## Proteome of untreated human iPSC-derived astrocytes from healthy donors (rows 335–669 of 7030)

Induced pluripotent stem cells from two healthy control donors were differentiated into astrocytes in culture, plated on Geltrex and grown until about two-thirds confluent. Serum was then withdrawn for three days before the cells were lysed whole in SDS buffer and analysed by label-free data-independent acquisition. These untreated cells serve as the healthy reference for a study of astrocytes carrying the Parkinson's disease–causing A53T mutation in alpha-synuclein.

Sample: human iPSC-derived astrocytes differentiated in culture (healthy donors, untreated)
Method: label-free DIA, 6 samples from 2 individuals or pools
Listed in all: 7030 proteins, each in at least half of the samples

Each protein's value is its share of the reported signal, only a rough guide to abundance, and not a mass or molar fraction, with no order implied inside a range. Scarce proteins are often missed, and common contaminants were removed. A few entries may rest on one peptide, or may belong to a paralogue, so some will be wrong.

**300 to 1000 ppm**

ACO2
ACTG1
ACTR1B/ACTR1A
ADH5
AHCY
AHNAK2
AKAP12
ALDH7A1
AP2A1
AP2B1
APEX1
ARF5
ARL8A/ARL8B
ASPH
ATIC
ATP1A1/ATP1A3
ATP2A1/ATP2A2
ATP2A2
ATP5MG
ATP6V1A
ATP6V1B2
BCAP31
BSG
CAMK2D
CAPG
CAPN1
CAST
CCT2
CCT5
CD151
CD44
CDC42
COPA
COPB1
COPB2
CORO1B
CSTB
CSTF2
CYCS
DDOST
DDX5/DDX17
DHX9
DLAT
DPYSL3/DPYSL2
DSTN
DYNC1I2
EIF3B
EIF4B
EIF4G1
EMD
EML6
EPRS1
ERF
ETFA
FBL
FKBP3
FN3K
FTH1
FUS/TAF15
GAA
GALNT2
GARS1
GEMIN5
GNS
GOT2
H2AC21
H2BC26
H3-7
HDLBP
HEXB
HLA-A
HNRNPL
HNRNPR/SYNCRIP
HSP90AB2P
HSPA6
HSPG2
HYOU1
IDH1
IMMT
ITGB6
KTN1
LAMA2/LAMA1
LASP1
LMAN2
LMNB1/LMNB2
LMNB2
LRPPRC
LRRC59
LTA4H
MACROH2A1
MMP14
MYDGF
MYOF
NANS
NES
NIBAN2
NPC2
NPEPPS
NUDC
NUP93
PABPC1/PABPC4
PAICS
PCBP2
PCBP3/PCBP2
PCYOX1
PFKM/PFKL/PFKP
PFKP
PLIN3
PON2
PRDX3
PREB
PRKDC
PSMA4
PSMB1
PSMB6
PSMC1
PTGES3
RAB2A
RAB6A
RAP1B/RAP1A
RCN1
RNH1
RPL12
RPL36AL
RPL37A
RPLP2
RPS19
RPS21
RRBP1
S100A10
S100A11
SAFB2
SCARB2
SEC22B
SEC23A
SEPTIN11
SEPTIN6/SEPTIN11
SEPTIN7
SERPINB6
SFXN3
SLC25A1
SNRNP200
SNRNP70
SNRPD2
SRSF2/SRSF8
SSB
SSBP1
SSR4
ST13
SUMO3/SUMO2
SURF4
SYNCRIP
TAGLN
TAGLN2
TALDO1
TARS1
TBCB
TCP1
TGM2
TMED10
TMED9
TMEM43
TNC
TPM2/TPM4
UGDH
UGP2
UQCRC1
UQCRC2
VPS26A
XPNPEP3
XPO1
XRCC5
ZYX

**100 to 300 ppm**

AARS1
ACOT7
AHSA1
AKR1B1
ALDH9A1
AP2M1
AP3D1
APC2
ARCN1
ARPC1A
ARPC1B
ASAH1
ATP5F1C
BLVRA
CAND1
CAPNS1
CD47
CD59
CDC37
CKB
CLIC4
CLNS1A
CNN2
CXADR
DDX19A/DDX19B
DDX39A/DDX39B
DDX39B
DECR1
DLD
ECH1
EDIL3
EEF1B2
EIF2S2
EIF3A
EIF3C
EIF3G
EIF3H
EIF4H
ELAVL1
EMC6
EML4
ERLIN1/ERLIN2
ERO1A
ESD
EWSR1
FDPS
FKBP2
FKBP9/FKBP10
FTL
FXR1/FXR2/FMR1
GFPT2/GFPT1
GLB1
GPX1
HACD3
HARS1/HARS2
HDGF
HK1
HLA-C
HMGB2
HNRNPA0
HNRNPDL
HNRNPUL1
HP1BP3
HSPA1L
HTRA1
ILF2
IMPDH2
ITGA3
KIF5B
KPNB1
KRT19
LARS1
LMF2
MATR3
MBOAT7
MFGE8
MICU2
MOGS
MTDH
MTHFD1
MYH10
NAMPT
NAP1L4
NARS1
NME2
NNT
NOP14
NUCKS1
PALLD
PDHA1
PDHB
PHB1
PLBD2
PLOD1
POTEF/POTEJ
PPA1
PPP1CB
PPP1CC/PPP1CA/PPP1CB
PPP2CB/PPP2CA
PRDX4
PRRC1
PSMA2
PSMA3
PSMA5
PSMC4
PSMC5
PSMD2
PSMD3
PTBP1
PTBP3/PTBP1
PTMA
PUF60
PURB
PXDN
RAB5C
RAC1
RARS1
RBBP4/RBBP7
RBM14
RHOA
RPS10
RPS15
RPS27L
RPS5
RSL1D1
RTCB
RUVBL1
RUVBL2
SARS1
SDCBP
SEC31A
SEC61B
SERBP1
SLC25A11
SLC25A24
SLC25A6
SLC39A7
SPTAN1
SQOR
SRRM2
SRSF7
SSR1
STT3A
STX12
SUB1
TPP1
TRAP1
TSPAN3
TTC13
TUBA3C/TUBA3D/TUBA3E
TUBB2B
TXNL1
U2AF2
UQCRFS1
USP14
VDAC3
WARS1
WDR17
YARS1
YARS2
YBX3/YBX1
YWHAH